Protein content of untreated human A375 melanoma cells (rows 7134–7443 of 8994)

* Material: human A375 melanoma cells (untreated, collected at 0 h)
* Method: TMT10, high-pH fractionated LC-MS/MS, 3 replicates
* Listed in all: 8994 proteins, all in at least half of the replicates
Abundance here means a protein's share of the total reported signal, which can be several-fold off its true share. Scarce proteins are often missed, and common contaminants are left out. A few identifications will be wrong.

gene name	description	abundance (ppm)	seen in
TMEM132A	Transmembrane protein 132A	5.2	3/3
FAM200C	Protein FAM200C	5.2	3/3
CTTNBP2	Cortactin-binding protein 2	5.2	2/3
FBXO9	F-box only protein 9	5.2	3/3
TMEM126B	Complex I assembly factor TMEM126B, mitochondrial	5.2	3/3
GORASP1	Golgi reassembly-stacking protein 1	5.2	3/3
COL2A1	Collagen alpha-1(II) chain	5.2	3/3
S100PBP	S100P-binding protein	5.2	3/3
KDM8	Bifunctional peptidase and arginyl-hydroxylase JMJD5	5.2	3/3
COMP	Cartilage oligomeric matrix protein	5.2	3/3
CCDC82	Coiled-coil domain-containing protein 82	5.2	3/3
SLC6A6	Sodium- and chloride-dependent taurine transporter	5.2	3/3
NDUFAB1	Acyl carrier protein, mitochondrial	5.2	3/3
AGMO	Alkylglycerol monooxygenase	5.2	3/3
MGAT4B	Alpha-1,3-mannosyl-glycoprotein 4-beta-N-acetylglucosaminyltransferase B	5.2	3/3
TBCK	TBC domain-containing protein kinase-like protein	5.2	3/3
PLCB1	1-phosphatidylinositol 4,5-bisphosphate phosphodiesterase beta-1	5.1	3/3
NUDT6	Nucleoside diphosphate-linked moiety X motif 6	5.1	3/3
FBXO3	F-box only protein 3	5.1	3/3
LEF1	Lymphoid enhancer-binding factor 1	5.1	3/3
AGFG2	Arf-GAP domain and FG repeat-containing protein 2	5.1	3/3
BET1L	BET1-like protein	5.1	3/3
FCSK	L-fucose kinase	5.1	3/3
SNAPC5	snRNA-activating protein complex subunit 5	5.1	3/3
DSCAM	Cell adhesion molecule DSCAM	5.1	3/3
MROH1	Maestro heat-like repeat-containing protein family member 1	5.1	3/3
CNTNAP3	Contactin-associated protein-like 3	5.1	3/3
MED9	Mediator of RNA polymerase II transcription subunit 9	5.1	3/3
VDR	Vitamin D3 receptor	5.1	3/3
BLZF1	Golgin-45	5.1	3/3
CLOCK	Circadian locomoter output cycles protein kaput	5.1	3/3
NARF	Nuclear prelamin A recognition factor	5.1	3/3
AP5B1	AP-5 complex subunit beta-1	5.1	3/3
KXD1	KxDL motif-containing protein 1	5.1	3/3
F3	Tissue factor	5.1	3/3
ARHGEF39	Rho guanine nucleotide exchange factor 39	5	3/3
CASP9	Caspase-9	5	3/3
LIMK1	LIM domain kinase 1	5	3/3
MYC	Myc proto-oncogene protein	5	3/3
TRAPPC14	Trafficking protein particle complex subunit 14	5	3/3
OSBPL5	Oxysterol-binding protein-related protein 5	5	3/3
NUDT11/NUDT10	Diphosphoinositol polyphosphate phosphohydrolase 3-beta	5	2/3
BTBD1	BTB/POZ domain-containing protein 1	5	3/3
AMIGO2	Amphoterin-induced protein 2	5	3/3
TXNRD3	Thioredoxin reductase 3	5	3/3
TLK1	Serine/threonine-protein kinase tousled-like 1	5	3/3
RBL2	Retinoblastoma-like protein 2	5	3/3
KLHL5	Kelch-like protein 5	5	3/3
NDUFAF6	NADH dehydrogenase (ubiquinone) complex I, assembly factor 6	5	3/3
TNFRSF1A	Tumor necrosis factor receptor superfamily member 1A	5	3/3
SLC25A44	Solute carrier family 25 member 44	5	3/3
MAPKAPK5	MAP kinase-activated protein kinase 5	5	3/3
POLI	DNA polymerase iota	5	3/3
GATC	Glutamyl-tRNA(Gln) amidotransferase subunit C, mitochondrial	5	3/3
LYRM7	Complex III assembly factor LYRM7	5	3/3
UBXN2A	UBX domain-containing protein 2A	5	3/3
TTC7A	Tetratricopeptide repeat protein 7A	4.9	3/3
PCDHGA10/PCDHGA4	Protocadherin gamma-A10	4.9	3/3
SLC25A51	Mitochondrial nicotinamide adenine dinucleotide transporter SLC25A51	4.9	3/3
RNPEPL1	Aminopeptidase RNPEPL1	4.9	2/3
TP53I11	Tumor protein p53-inducible protein 11	4.9	2/3
GALNT5	Polypeptide N-acetylgalactosaminyltransferase 5	4.9	3/3
ABTB2	Ankyrin repeat and BTB/POZ domain-containing protein 2	4.9	3/3
WNT16	Protein Wnt-16	4.9	3/3
WNK2	Serine/threonine-protein kinase WNK2	4.9	3/3
ZNHIT1	Zinc finger HIT domain-containing protein 1	4.9	3/3
SIAH1	E3 ubiquitin-protein ligase SIAH1	4.9	3/3
SDHAF2	Succinate dehydrogenase assembly factor 2, mitochondrial	4.9	3/3
NABP1	SOSS complex subunit B2	4.9	3/3
GNG11	Guanine nucleotide-binding protein G(I)/G(S)/G(O) subunit gamma-11	4.9	3/3
CLTCL1	Clathrin heavy chain 2	4.9	3/3
PLA2G12A	Group XIIA secretory phospholipase A2	4.9	3/3
PWWP2A	PWWP domain-containing protein 2A	4.9	3/3
KLHDC10	Kelch domain-containing protein 10	4.9	3/3
ANGPTL3	Angiopoietin-related protein 3	4.9	3/3
RABAC1	Prenylated Rab acceptor protein 1	4.9	3/3
SCAI	Protein SCAI	4.9	3/3
AMPD3	AMP deaminase 3	4.9	3/3
HLA-G	HLA class I histocompatibility antigen, alpha chain G	4.9	3/3
C15orf39	Uncharacterized protein C15orf39	4.8	3/3
ZBTB20	Zinc finger and BTB domain-containing protein 20	4.8	3/3
C1orf174	UPF0688 protein C1orf174	4.8	3/3
PARP10	Protein mono-ADP-ribosyltransferase PARP10	4.8	3/3
FAR2	Fatty acyl-CoA reductase 2	4.8	3/3
SIPA1L2	Signal-induced proliferation-associated 1-like protein 2	4.8	3/3
DNAJC14	DnaJ homolog subfamily C member 14	4.8	3/3
TMEM59	Transmembrane protein 59	4.8	3/3
VGLL4	Transcription cofactor vestigial-like protein 4	4.8	3/3
THSD4	Thrombospondin type-1 domain-containing protein 4	4.8	3/3
LYRM1	LYR motif-containing protein 1	4.8	3/3
BTBD9	BTB/POZ domain-containing protein 9	4.8	3/3
SAP30L	Histone deacetylase complex subunit SAP30L	4.8	3/3
RPGRIP1L	Protein fantom	4.8	3/3
ALG10B/ALG10	Dol-P-Glc:Glc(2)Man(9)GlcNAc(2)-PP-Dol alpha-1,2-glucosyltransferase	4.8	3/3
PACC1	Proton-activated chloride channel	4.8	3/3
MTG2	Mitochondrial ribosome-associated GTPase 2	4.8	3/3
PRKAG2	5'-AMP-activated protein kinase subunit gamma-2	4.8	3/3
TASP1	Threonine aspartase 1	4.8	3/3
WDR24	GATOR2 complex protein WDR24	4.8	3/3
EFNB1	Ephrin-B1	4.8	3/3
TBC1D31	TBC1 domain family member 31	4.8	3/3
CA5B	Carbonic anhydrase 5B, mitochondrial	4.8	3/3
FZR1	Fizzy-related protein homolog	4.8	3/3
ADCY3	Adenylate cyclase type 3	4.8	3/3
PLEKHJ1	Pleckstrin homology domain-containing family J member 1	4.8	3/3
LRP5	Low-density lipoprotein receptor-related protein 5	4.8	3/3
WHAMM	WASP homolog-associated protein with actin, membranes and microtubules	4.7	3/3
VNN1	Pantetheinase	4.7	3/3
ELK3	ETS domain-containing protein Elk-3	4.7	2/3
HYLS1	Centriolar and ciliogenesis-associated protein HYLS1	4.7	3/3
TIMM10B	Mitochondrial import inner membrane translocase subunit Tim10 B	4.7	3/3
LRRC1	Leucine-rich repeat-containing protein 1	4.7	3/3
SDC3	Syndecan-3	4.7	3/3
AFAP1L1	Actin filament-associated protein 1-like 1	4.7	3/3
FAM222B	Protein FAM222B	4.7	3/3
MICALL2	MICAL-like protein 2	4.7	3/3
NSUN3	tRNA (cytosine(34)-C(5))-methyltransferase, mitochondrial	4.7	3/3
VRK3	Serine/threonine-protein kinase VRK3	4.7	3/3
OSMR	Oncostatin-M-specific receptor subunit beta	4.7	3/3
NAGPA	N-acetylglucosamine-1-phosphodiester alpha-N-acetylglucosaminidase	4.7	3/3
SLC38A9	Neutral amino acid transporter 9	4.6	3/3
FBXO6	F-box only protein 6	4.6	3/3
PPM1D	Protein phosphatase 1D	4.6	3/3
ATF6	Cyclic AMP-dependent transcription factor ATF-6 alpha	4.6	3/3
PLTP	Phospholipid transfer protein	4.6	3/3
NACC2	Nucleus accumbens-associated protein 2	4.6	3/3
PPP1R37	Protein phosphatase 1 regulatory subunit 37	4.6	3/3
PRRX1	Paired mesoderm homeobox protein 1	4.6	3/3
ENTR1	Endosome-associated-trafficking regulator 1	4.6	3/3
AP1AR	AP-1 complex-associated regulatory protein	4.6	3/3
TTC31	Tetratricopeptide repeat protein 31	4.6	3/3
TMEM256	Transmembrane protein 256	4.6	3/3
TAF11	Transcription initiation factor TFIID subunit 11	4.6	3/3
DTNB	Dystrobrevin beta	4.6	3/3
TYMP	Thymidine phosphorylase	4.6	3/3
MTRF1	Peptide chain release factor 1, mitochondrial	4.6	3/3
ZMAT5	Zinc finger matrin-type protein 5	4.6	3/3
CCDC71	Coiled-coil domain-containing protein 71	4.6	3/3
MEX3D	RNA-binding protein MEX3D	4.6	3/3
ZBTB2	Zinc finger and BTB domain-containing protein 2	4.6	3/3
C14orf119	Uncharacterized protein C14orf119	4.6	3/3
SSH2	Protein phosphatase Slingshot homolog 2	4.6	3/3
CDH19	Cadherin-19	4.6	3/3
KSR1	Kinase suppressor of Ras 1	4.6	3/3
APBA2	Amyloid-beta A4 precursor protein-binding family A member 2	4.5	3/3
CHST11	Carbohydrate sulfotransferase 11	4.5	3/3
SALL1	Sal-like protein 1	4.5	3/3
HOXB7	Homeobox protein Hox-B7	4.5	3/3
SHROOM3	Protein Shroom3	4.5	3/3
MAPKBP1	Mitogen-activated protein kinase-binding protein 1	4.5	3/3
SH3BGRL2	SH3 domain-binding glutamic acid-rich-like protein 2	4.5	2/3
MAPK7	Mitogen-activated protein kinase 7	4.5	3/3
TMEM9B	Transmembrane protein 9B	4.5	3/3
ZDHHC3	Palmitoyltransferase ZDHHC3	4.5	3/3
RPP25	Ribonuclease P protein subunit p25	4.5	3/3
G2E3	G2/M phase-specific E3 ubiquitin-protein ligase	4.5	3/3
FKTN	Ribitol-5-phosphate transferase FKTN	4.5	3/3
JAGN1	Protein jagunal homolog 1	4.5	3/3
FURIN	Furin	4.5	3/3
EDEM2	ER degradation-enhancing alpha-mannosidase-like protein 2	4.5	3/3
ARHGAP23	Rho GTPase-activating protein 23	4.5	3/3
SKI	Ski oncogene	4.5	3/3
NAV3	Neuron navigator 3	4.5	3/3
SOCS6	Suppressor of cytokine signaling 6	4.5	3/3
AMMECR1	Nuclear protein AMMECR1	4.5	3/3
TNK1	Non-receptor tyrosine-protein kinase TNK1	4.4	3/3
ATAT1	Alpha-tubulin N-acetyltransferase 1	4.4	3/3
NAAA	N-acylethanolamine-hydrolyzing acid amidase	4.4	3/3
CDR2L	Cerebellar degeneration-related protein 2-like	4.4	3/3
GPATCH2L	G patch domain-containing protein 2-like	4.4	3/3
HERPUD1	Homocysteine-responsive endoplasmic reticulum-resident ubiquitin-like domain member 1 protein	4.4	3/3
MAN2C1	Alpha-mannosidase 2C1	4.4	3/3
SGSH	N-sulphoglucosamine sulphohydrolase	4.4	3/3
PEX7	Peroxisomal targeting signal 2 receptor	4.4	3/3
SVBP	Small vasohibin-binding protein	4.4	3/3
ZRSR2	U2 small nuclear ribonucleoprotein auxiliary factor 35 kDa subunit-related protein 2	4.4	3/3
EML1	Echinoderm microtubule-associated protein-like 1	4.4	3/3
CLUAP1	Clusterin-associated protein 1	4.4	3/3
CYP24A1	1,25-dihydroxyvitamin D(3) 24-hydroxylase, mitochondrial	4.4	3/3
STIL	SCL-interrupting locus protein	4.4	3/3
CAMKK1	Calcium/calmodulin-dependent protein kinase kinase 1	4.4	3/3
UQCC4	Ubiquinol-cytochrome c reductase complex assembly factor 4	4.4	3/3
ATAD2B	ATPase family AAA domain-containing protein 2B	4.4	3/3
NCBP2AS2	Protein NCBP2AS2	4.4	3/3
MAP3K1	Mitogen-activated protein kinase kinase kinase 1	4.4	3/3
MYORG	Myogenesis-regulating glycosidase	4.4	3/3
SIRT3	NAD-dependent protein deacetylase sirtuin-3, mitochondrial	4.4	3/3
PDZRN3	E3 ubiquitin-protein ligase PDZRN3	4.4	3/3
CHPT1	Cholinephosphotransferase 1	4.4	3/3
CENPL	Centromere protein L	4.4	3/3
SMIM26	Small integral membrane protein 26	4.4	3/3
YY1AP1	YY1-associated protein 1	4.4	3/3
CAMSAP3	Calmodulin-regulated spectrin-associated protein 3	4.4	3/3
RWDD3	RWD domain-containing protein 3	4.4	3/3
ITFG2	KICSTOR complex protein ITFG2	4.4	3/3
ZFTRAF1	Zinc finger TRAF-type-containing protein 1	4.4	3/3
FIG4	Polyphosphoinositide phosphatase	4.4	3/3
MDM4	Protein Mdm4	4.4	3/3
TOMM6	Mitochondrial import receptor subunit TOM6 homolog	4.4	3/3
SBF2	Myotubularin-related protein 13	4.4	3/3
MEF2A	Myocyte-specific enhancer factor 2A	4.4	3/3
TRDMT1	tRNA (cytosine(38)-C(5))-methyltransferase	4.4	3/3
FOXJ2	Forkhead box protein J2	4.4	3/3
EIF5A2	Eukaryotic translation initiation factor 5A-2	4.4	3/3
IKZF5	Zinc finger protein Pegasus	4.4	2/3
RHOBTB3	Rho-related BTB domain-containing protein 3	4.4	3/3
RGL2	Ral guanine nucleotide dissociation stimulator-like 2	4.3	3/3
GALNT4	Polypeptide N-acetylgalactosaminyltransferase 4	4.3	3/3
FBXO42	F-box only protein 42	4.3	3/3
FBXO41	F-box only protein 41	4.3	2/3
STARD3NL	STARD3 N-terminal-like protein	4.3	3/3
PIEZO1	Piezo-type mechanosensitive ion channel component 1	4.3	3/3
ANK2	Ankyrin-2	4.3	3/3
DMAC1	Distal membrane-arm assembly complex protein 1	4.3	3/3
C8orf76/ZHX1-C8orf76	Uncharacterized protein C8orf76	4.3	3/3
MST1R	Macrophage-stimulating protein receptor	4.3	3/3
FAM83B	Protein FAM83B	4.3	3/3
ENGASE	Cytosolic endo-beta-N-acetylglucosaminidase	4.3	3/3
GABPB1	GA-binding protein subunit beta-1	4.3	2/3
KDM4C	Lysine-specific demethylase 4C	4.3	3/3
CMIP	C-Maf-inducing protein	4.3	3/3
NKAPD1	Uncharacterized protein NKAPD1	4.3	3/3
RIC1	Guanine nucleotide exchange factor subunit RIC1	4.3	3/3
MYBL2	Myb-related protein B	4.3	3/3
HGFAC	Hepatocyte growth factor activator serine protease	4.3	3/3
ALDH3B1	Aldehyde dehydrogenase family 3 member B1	4.3	3/3
MIGA2	Mitoguardin 2	4.3	3/3
ARHGAP19	Rho GTPase-activating protein 19	4.3	3/3
ARHGAP32	Rho GTPase-activating protein 32	4.3	3/3
DTNBP1	Dysbindin	4.3	3/3
SYTL2	Synaptotagmin-like protein 2	4.3	2/3
ARHGDIB	Rho GDP-dissociation inhibitor 2	4.3	3/3
LYRM4	LYR motif-containing protein 4	4.3	3/3
CDK11A	Cyclin-dependent kinase 11A	4.3	3/3
POC1A	POC1 centriolar protein homolog A	4.2	3/3
PDIK1L	Serine/threonine-protein kinase PDIK1L	4.2	2/3
MAF1	Repressor of RNA polymerase III transcription MAF1 homolog	4.2	3/3
CROT	Peroxisomal carnitine O-octanoyltransferase	4.2	3/3
ZNF518B	Zinc finger protein 518B	4.2	3/3
TOPORS	E3 ubiquitin-protein ligase Topors	4.2	3/3
ADIPOR1	Adiponectin receptor protein 1	4.2	3/3
ZNF845	Zinc finger protein 845	4.2	3/3
NHS	Actin remodeling regulator NHS	4.2	3/3
RCE1	CAAX prenyl protease 2	4.2	3/3
ORMDL1/ORMDL2	ORM1-like protein 1	4.2	3/3
ROR1	Inactive tyrosine-protein kinase transmembrane receptor ROR1	4.2	3/3
PAG1	Phosphoprotein associated with glycosphingolipid-enriched microdomains 1	4.2	3/3
ENO3	Beta-enolase	4.2	3/3
DMD	Dystrophin	4.2	2/3
GALNT14	Polypeptide N-acetylgalactosaminyltransferase 14	4.2	3/3
GNPTG	N-acetylglucosamine-1-phosphotransferase subunit gamma	4.2	3/3
XYLT2	Xylosyltransferase 2	4.2	3/3
MTMR4	Phosphatidylinositol-3,5-bisphosphate 3-phosphatase MTMR4	4.2	3/3
CYTH3	Cytohesin-3	4.2	3/3
SUSD2	Sushi domain-containing protein 2	4.2	3/3
TMEM63B	Mechanosensitive cation channel TMEM63B	4.2	3/3
ART3	Ecto-ADP-ribosyltransferase 3	4.2	3/3
TINAGL1	Tubulointerstitial nephritis antigen-like	4.2	3/3
SERGEF	Secretion-regulating guanine nucleotide exchange factor	4.2	3/3
BICRA	BRD4-interacting chromatin-remodeling complex-associated protein	4.2	3/3
PYROXD2	Pyridine nucleotide-disulfide oxidoreductase domain-containing protein 2	4.2	3/3
SLAIN1	SLAIN motif-containing protein 1	4.2	3/3
CNTROB	Centrobin	4.1	3/3
SNX16	Sorting nexin-16	4.1	3/3
ACTR3B	Actin-related protein 3B	4.1	3/3
PPP1R12B	Protein phosphatase 1 regulatory subunit 12B	4.1	3/3
OGFOD2	2-oxoglutarate and iron-dependent oxygenase domain-containing protein 2	4.1	3/3
BACE2	Beta-secretase 2	4.1	3/3
USP20	Ubiquitin carboxyl-terminal hydrolase 20	4.1	3/3
FEM1A	Protein fem-1 homolog A	4.1	3/3
PET100	Protein PET100 homolog, mitochondrial	4.1	3/3
HPSE	Heparanase	4.1	3/3
AMZ2	Archaemetzincin-2	4.1	3/3
MSL3	MSL complex subunit 3	4.1	3/3
COA5	Cytochrome c oxidase assembly factor 5	4.1	3/3
ZCCHC2	Zinc finger CCHC domain-containing protein 2	4.1	3/3
CHCHD10	Coiled-coil-helix-coiled-coil-helix domain-containing protein 10, mitochondrial	4.1	3/3
BPGM	Bisphosphoglycerate mutase	4.1	3/3
RANGRF	Ran guanine nucleotide release factor	4.1	3/3
FBLL1	RNA 2'-O-methyltransferase FBLL1	4.1	3/3
C2CD3	C2 domain-containing protein 3	4.1	3/3
JARID2	Protein Jumonji	4.1	3/3
RAB31	Ras-related protein Rab-31	4.1	3/3
PPCDC	Phosphopantothenoylcysteine decarboxylase	4.1	3/3
RBM38	RNA-binding protein 38	4	2/3
ADGRF1	Adhesion G-protein coupled receptor F1	4	3/3
HYAL2	Hyaluronidase-2	4	3/3
TEAD4	Transcriptional enhancer factor TEF-3	4	3/3
WDR53	WD repeat-containing protein 53	4	3/3
LIPE	Hormone-sensitive lipase	4	3/3
S100A3	Protein S100-A3	4	3/3
EIF4EBP1	Eukaryotic translation initiation factor 4E-binding protein 1	4	3/3
ALG3	Dol-P-Man:Man(5)GlcNAc(2)-PP-Dol alpha-1,3-mannosyltransferase	4	3/3
PRICKLE3	Prickle planar cell polarity protein 3	4	3/3
SNX19	Sorting nexin-19	4	3/3
ZBTB7B	Zinc finger and BTB domain-containing protein 7B	4	3/3
DCAF10	DDB1- and CUL4-associated factor 10	4	3/3
EIF2AK1	Eukaryotic translation initiation factor 2-alpha kinase 1	4	3/3
RNF168	E3 ubiquitin-protein ligase RNF168	4	3/3
BCL2L12	Bcl-2-like protein 12	4	3/3
SLC25A40	Mitochondrial glutathione transporter SLC25A40	4	3/3
PPP1R15B	Protein phosphatase 1 regulatory subunit 15B	3.9	3/3
PARL	Presenilin-associated rhomboid-like protein, mitochondrial	3.9	3/3
APH1A	Gamma-secretase subunit APH-1A	3.9	3/3
CC2D2A	Coiled-coil and C2 domain-containing protein 2A	3.9	3/3
SHPRH	E3 ubiquitin-protein ligase SHPRH	3.9	3/3
TECPR2	Tectonin beta-propeller repeat-containing protein 2	3.9	3/3
MRPS21	Small ribosomal subunit protein bS21m	3.9	3/3
CCDC127	Coiled-coil domain-containing protein 127	3.9	3/3
LZTS1	Leucine zipper putative tumor suppressor 1	3.9	3/3